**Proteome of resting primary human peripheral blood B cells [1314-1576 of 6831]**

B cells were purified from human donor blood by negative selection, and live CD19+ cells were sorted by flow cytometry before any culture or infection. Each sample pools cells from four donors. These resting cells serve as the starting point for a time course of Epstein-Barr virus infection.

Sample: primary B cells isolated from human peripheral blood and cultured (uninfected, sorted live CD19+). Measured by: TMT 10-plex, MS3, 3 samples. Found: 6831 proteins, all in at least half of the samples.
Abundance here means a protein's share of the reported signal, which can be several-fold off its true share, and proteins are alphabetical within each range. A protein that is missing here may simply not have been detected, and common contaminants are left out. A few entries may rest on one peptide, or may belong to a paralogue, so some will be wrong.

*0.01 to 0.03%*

| gene | name |
| --- | --- |
| AARS2 | Alanine--tRNA ligase, mitochondrial |
| ABRAXAS1 | BRCA1-A complex subunit Abraxas 1 |
| ACAD8 | Isobutyryl-CoA dehydrogenase, mitochondrial |
| ACOT1 | Acyl-coenzyme A thioesterase 1 |
| ACSF3 | Malonate--CoA ligase ACSF3, mitochondrial |
| ACSS1 | Acetyl-coenzyme A synthetase 2-like, mitochondrial |
| ADARB1 | Double-stranded RNA-specific editase 1 |
| AFF3 | AF4/FMR2 family member 3 |
| AHCYL2 | Adenosylhomocysteinase 3 |
| AIDA | Axin interactor, dorsalization-associated protein |
| AKNA | Microtubule organization protein AKNA |
| ALDOC | Fructose-bisphosphate aldolase C |
| ANKHD1 | Ankyrin repeat and KH domain-containing protein 1 |
| ANKMY2 | Ankyrin repeat and MYND domain-containing protein 2 |
| APIP | Methylthioribulose-1-phosphate dehydratase |
| APMAP | Adipocyte plasma membrane-associated protein |
| ARGLU1 | Arginine and glutamate-rich protein 1 |
| ARHGAP1 | Rho GTPase-activating protein 1 |
| ARHGAP24 | Rho GTPase-activating protein 24 |
| ASAH1 | Acid ceramidase |
| ATP5PD | ATP synthase peripheral stalk subunit d, mitochondrial |
| ATP5PO | ATP synthase peripheral stalk subunit OSCP, mitochondrial |
| BABAM1 | BRISC and BRCA1-A complex member 1 |
| BCL2L2 | Bcl-2-like protein 2 |
| BLOC1S5 | Biogenesis of lysosome-related organelles complex 1 subunit 5 |
| BTAF1 | TATA-binding protein-associated factor 172 |
| CAB39 | Calcium-binding protein 39 |
| CAPN7 | Calpain-7 |
| CBX3 | Chromobox protein homolog 3 |
| CC2D1B | Coiled-coil and C2 domain-containing protein 1B |
| CCDC6 | Coiled-coil domain-containing protein 6 |
| CCDC9 | Coiled-coil domain-containing protein 9 |
| CEMIP2 | Cell surface hyaluronidase CEMIP2 |
| CHD1 | Chromodomain-helicase-DNA-binding protein 1 |
| CHD8 | Chromodomain-helicase-DNA-binding protein 8 |
| CHKB | Choline/ethanolamine kinase |
| CHMP4A | Charged multivesicular body protein 4a |
| CLTA | Clathrin light chain A |
| CLYBL | Citramalyl-CoA lyase, mitochondrial |
| CMTR1 | Cap-specific mRNA (nucleoside-2'-O-)-methyltransferase 1 |
| CNPY3 | Protein canopy homolog 3 |
| CPSF6 | Cleavage and polyadenylation specificity factor subunit 6 |
| CRNKL1 | Crooked neck-like protein 1 |
| CRYBG1 | Beta/gamma crystallin domain-containing protein 1 |
| CSTB | Cystatin-B |
| CSTF3 | Cleavage stimulation factor subunit 3 |
| CTSH | Pro-cathepsin H |
| CUL1 | Cullin-1 |
| CYB5R1 | NADH-cytochrome b5 reductase 1 |
| CYBA | Cytochrome b-245 light chain |
| DDX42 | ATP-dependent RNA helicase DDX42 |
| DDX50 | ATP-dependent RNA helicase DDX50 |
| DNAJC11 | DnaJ homolog subfamily C member 11 |
| EBF1 | Transcription factor COE1 |
| ECI2 | Enoyl-CoA delta isomerase 2 |
| ECPAS | Proteasome adapter and scaffold protein ECM29 |
| EDC4 | Enhancer of mRNA-decapping protein 4 |
| EIF3G | Eukaryotic translation initiation factor 3 subunit G |
| EIF3H | Eukaryotic translation initiation factor 3 subunit H |
| EIF5 | Eukaryotic translation initiation factor 5 |
| ELAVL1 | ELAV-like protein 1 |
| EMSY | BRCA2-interacting transcriptional repressor EMSY |
| ERAP1 | Endoplasmic reticulum aminopeptidase 1 |
| ERC1 | ELKS/Rab6-interacting/CAST family member 1 |
| EXOC1 | Exocyst complex component 1 |
| EXOC2 | Exocyst complex component 2 |
| FAM169A | Soluble lamin-associated protein of 75 kDa |
| FARSA | Phenylalanine--tRNA ligase alpha subunit |
| FGD2 | FYVE, RhoGEF and PH domain-containing protein 2 |
| FOXK1 | Forkhead box protein K1 |
| GAPVD1 | GTPase-activating protein and VPS9 domain-containing protein 1 |
| GART | Trifunctional purine biosynthetic protein adenosine-3 |
| GATAD2A | Transcriptional repressor p66-alpha |
| GFM1 | Elongation factor G, mitochondrial |
| GMPS | GMP synthase [glutamine-hydrolyzing] |
| GNL3 | Guanine nucleotide-binding protein-like 3 |
| GPKOW | G-patch domain and KOW motifs-containing protein |
| GPS1 | COP9 signalosome complex subunit 1 |
| GSTP1 | Glutathione S-transferase P |
| H2AC21 | Histone H2A type 2-B |
| H2AZ2 | Histone H2A.V |
| HEATR1 | HEAT repeat-containing protein 1 |
| HGS | Hepatocyte growth factor-regulated tyrosine kinase substrate |
| HLA-C | HLA class I histocompatibility antigen, C alpha chain |
| HMGCL | Hydroxymethylglutaryl-CoA lyase, mitochondrial |
| HMGN5 | High mobility group nucleosome-binding domain-containing protein 5 |
| HNRNPAB | Heterogeneous nuclear ribonucleoprotein A/B |
| HOOK3 | Protein Hook homolog 3 |
| HTATIP2 | Protein HTATIP2 |
| HTT | Huntingtin |
| HVCN1 | Voltage-gated hydrogen channel 1 |
| ILK | Scaffold protein ILK |
| INPP5B | Type II inositol 1,4,5-trisphosphate 5-phosphatase |
| INPPL1 | Phosphatidylinositol 3,4,5-trisphosphate 5-phosphatase 2 |
| INTS13 | Integrator complex subunit 13 |
| IQSEC1 | IQ motif and SEC7 domain-containing protein 1 |
| IRF8 | Interferon regulatory factor 8 |
| ITGAL | Integrin alpha-L |
| IVD | Isovaleryl-CoA dehydrogenase, mitochondrial |
| IWS1 | Protein IWS1 homolog |
| KDM2A | Lysine-specific demethylase 2A |
| KDM4B | Lysine-specific demethylase 4B |
| KIAA1143 | Uncharacterized protein KIAA1143 |
| KYAT3 | Kynurenine--oxoglutarate transaminase 3 |
| KYNU | Kynureninase |
| LAP3 | Cytosol aminopeptidase |
| LNPEP | Leucyl-cystinyl aminopeptidase |
| LZTFL1 | Leucine zipper transcription factor-like protein 1 |
| MAGOHB | Protein mago nashi homolog 2 |
| MAP4K1 | Mitogen-activated protein kinase kinase kinase kinase 1 |
| MAPRE1 | Microtubule-associated protein RP/EB family member 1 |
| MARCKS | Myristoylated alanine-rich C-kinase substrate |
| MARK2 | Serine/threonine-protein kinase MARK2 |
| MARK3 | MAP/microtubule affinity-regulating kinase 3 |
| MBD2 | Methyl-CpG-binding domain protein 2 |
| MBNL1 | Muscleblind-like protein 1 |
| MCCC1 | Methylcrotonoyl-CoA carboxylase subunit alpha, mitochondrial |
| MEN1 | Menin |
| METAP2 | Methionine aminopeptidase 2 |
| MLEC | Malectin |
| MLH1 | DNA mismatch repair protein Mlh1 |
| MORC2 | ATPase MORC2 |
| MTA1 | Metastasis-associated protein MTA1 |
| MYO1B | Unconventional myosin-Ib |
| MYO1C | Unconventional myosin-Ic |
| MYO1F | Unconventional myosin-If |
| NARS1 | Asparagine--tRNA ligase, cytoplasmic |
| NBN | Nibrin |
| NCBP1 | Nuclear cap-binding protein subunit 1 |
| NCOA5 | Nuclear receptor coactivator 5 |
| NDRG1 | Protein NDRG1 |
| NDUFA7 | NADH dehydrogenase [ubiquinone] 1 alpha subcomplex subunit 7 |
| NDUFC2 | NADH dehydrogenase [ubiquinone] 1 subunit C2 |
| NEMF | Ribosome quality control complex subunit NEMF |
| NIBAN3 | Protein Niban 3 |
| NKRF | NF-kappa-B-repressing factor |
| NOMO1 | BOS complex subunit NOMO1 |
| NR3C1 | Glucocorticoid receptor |
| NSMCE4A | Non-structural maintenance of chromosomes element 4 homolog A |
| NUB1 | NEDD8 ultimate buster 1 |
| NUP107 | Nuclear pore complex protein Nup107 |
| NUP188 | Nucleoporin NUP188 |
| OARD1 | ADP-ribose glycohydrolase OARD1 |
| OFD1 | Centriole and centriolar satellite protein OFD1 |
| OGT | UDP-N-acetylglucosamine--peptide N-acetylglucosaminyltransferase 110 kDa subunit |
| PALS2 | Protein PALS2 |
| PCCA | Propionyl-CoA carboxylase alpha chain, mitochondrial |
| PCMT1 | Protein-L-isoaspartate(D-aspartate) O-methyltransferase |
| PDP1 | [Pyruvate dehydrogenase [acetyl-transferring]]-phosphatase 1, mitochondrial |
| PEPD | Xaa-Pro dipeptidase |
| PFAS | Phosphoribosylformylglycinamidine synthase |
| PGD | 6-phosphogluconate dehydrogenase, decarboxylating |
| PHF1 | PHD finger protein 1 |
| PHF2 | Lysine-specific demethylase PHF2 |
| PLRG1 | Pleiotropic regulator 1 |
| POLR1A | DNA-directed RNA polymerase I subunit RPA1 |
| POP1 | Ribonucleases P/MRP protein subunit POP1 |
| PPIG | Peptidyl-prolyl cis-trans isomerase G |
| PPIH | Peptidyl-prolyl cis-trans isomerase H |
| PPIL2 | RING-type E3 ubiquitin-protein ligase PPIL2 |
| PPP1R8 | Nuclear inhibitor of protein phosphatase 1 |
| PPP2R2A | Serine/threonine-protein phosphatase 2A 55 kDa regulatory subunit B alpha isoform |
| PRRC1 | Protein PRRC1 |
| PRRC2A | Protein PRRC2A |
| PSAP | Prosaposin |
| PSMA7 | Proteasome subunit alpha type-7 |
| PSMC2 | 26S proteasome regulatory subunit 7 |
| PTGES2 | Prostaglandin E synthase 2 |
| PUS1 | Pseudouridylate synthase 1 homolog |
| PYM1 | Partner of Y14 and mago |
| RAB11FIP1 | Rab11 family-interacting protein 1 |
| RABGAP1 | Rab GTPase-activating protein 1 |
| RABGEF1 | Rab5 GDP/GTP exchange factor |
| RAC1 | Ras-related C3 botulinum toxin substrate 1 |
| RACK1 | Small ribosomal subunit protein RACK1 |
| RAE1 | mRNA export factor RAE1 |
| RARS1 | Arginine--tRNA ligase, cytoplasmic |
| RBM19 | Probable RNA-binding protein 19 |
| RBM27 | RNA-binding protein 27 |
| RBM33 | RNA-binding protein 33 |
| RBM4 | RNA-binding protein 4 |
| RDX | Radixin |
| RIN3 | Ras and Rab interactor 3 |
| RPL18 | Large ribosomal subunit protein eL18 |
| RPL19 | Large ribosomal subunit protein eL19 |
| RPL24 | Large ribosomal subunit protein eL24 |
| RPL34 | Large ribosomal subunit protein eL34 |
| RPL37A | Large ribosomal subunit protein eL43 |
| RPL9 | Large ribosomal subunit protein uL6 |
| RPLP0 | Large ribosomal subunit protein uL10 |
| RPS15 | 40S ribosomal protein S15 |
| RRP1B | Ribosomal RNA processing protein 1 homolog B |
| RSBN1L | Lysine-specific demethylase RSBN1L |
| RTCA | RNA 3'-terminal phosphate cyclase |
| RTF2 | Replication termination factor 2 |
| RTRAF | RNA transcription, translation and transport factor protein |
| SCAF8 | SR-related and CTD-associated factor 8 |
| SCRIB | Protein scribble homolog |
| SEC23A | Protein transport protein Sec23A |
| SEC24C | Protein transport protein Sec24C |
| SETDB1 | Histone-lysine N-methyltransferase SETDB1 |
| SH3GL1 | Endophilin-A2 |
| SH3GLB1 | Endophilin-B1 |
| SLC12A6 | Solute carrier family 12 member 6 |
| SLC25A12 | Electrogenic aspartate/glutamate antiporter SLC25A12, mitochondrial |
| SLMAP | Sarcolemmal membrane-associated protein |
| SMAP2 | Stromal membrane-associated protein 2 |
| SNRPA | U1 small nuclear ribonucleoprotein A |
| SNRPA1 | U2 small nuclear ribonucleoprotein A' |
| SNX1 | Sorting nexin-1 |
| SRCAP | Helicase SRCAP |
| SRP54 | Signal recognition particle subunit SRP54 |
| SRP68 | Signal recognition particle subunit SRP68 |
| SRPRA | Signal recognition particle receptor subunit alpha |
| SSBP1 | Single-stranded DNA-binding protein, mitochondrial |
| SUGP2 | SURP and G-patch domain-containing protein 2 |
| SURF6 | Surfeit locus protein 6 |
| SYNCRIP | Heterogeneous nuclear ribonucleoprotein Q |
| TAF4 | Transcription initiation factor TFIID subunit 4 |
| TBC1D5 | TBC1 domain family member 5 |
| TBC1D9B | TBC1 domain family member 9B |
| TBK1 | Serine/threonine-protein kinase TBK1 |
| TBL1X | F-box-like/WD repeat-containing protein TBL1X |
| TCL1A | T-cell leukemia/lymphoma protein 1A |
| TECPR1 | Tectonin beta-propeller repeat-containing protein 1 |
| TGOLN2 | Trans-Golgi network integral membrane protein 2 |
| TLE4 | Transducin-like enhancer protein 4 |
| TMEM109 | Voltage-gated monoatomic cation channel TMEM109 |
| TMEM192 | Transmembrane protein 192 |
| TNIK | TRAF2 and NCK-interacting protein kinase |
| TNIP2 | TNFAIP3-interacting protein 2 |
| TRIM33 | E3 ubiquitin-protein ligase TRIM33 |
| UBE2M | NEDD8-conjugating enzyme Ubc12 |
| UBE2N | Ubiquitin-conjugating enzyme E2 N |
| UBE3A | Ubiquitin-protein ligase E3A |
| UBR1 | E3 ubiquitin-protein ligase UBR1 |
| UBR5 | E3 ubiquitin-protein ligase UBR5 |
| UBXN1 | UBX domain-containing protein 1 |
| UFD1 | Ubiquitin recognition factor in ER-associated degradation protein 1 |
| USP10 | Ubiquitin carboxyl-terminal hydrolase 10 |
| USP39 | Ubiquitin carboxyl-terminal hydrolase 39 |
| USP8 | Ubiquitin carboxyl-terminal hydrolase 8 |
| UTP14A | U3 small nucleolar RNA-associated protein 14 homolog A |
| UTP25 | U3 small nucleolar RNA-associated protein 25 homolog |
| VIRMA | Protein virilizer homolog |
| VPS11 | Vacuolar protein sorting-associated protein 11 homolog |
| VRK1 | Serine/threonine-protein kinase VRK1 |
| WAC | WW domain-containing adapter protein with coiled-coil |
| WDFY1 | WD repeat and FYVE domain-containing protein 1 |
| WDR43 | WD repeat-containing protein 43 |
| WDR70 | WD repeat-containing protein 70 |
| XPO5 | Exportin-5 |
| XPO7 | Exportin-7 |
| YWHAH | 14-3-3 protein eta |
| ZC3H15 | Zinc finger CCCH domain-containing protein 15 |
| ZCCHC8 | Zinc finger CCHC domain-containing protein 8 |
| ZMAT2 | Zinc finger matrin-type protein 2 |
| ZMYM2 | Zinc finger MYM-type protein 2 |
| ZNF384 | Zinc finger protein 384 |
| ZNF574 | Zinc finger protein 574 |
| ZNF622 | Cytoplasmic 60S subunit biogenesis factor ZNF622 |
| ZNF800 | Zinc finger protein 800 |
| ZYX | Zyxin |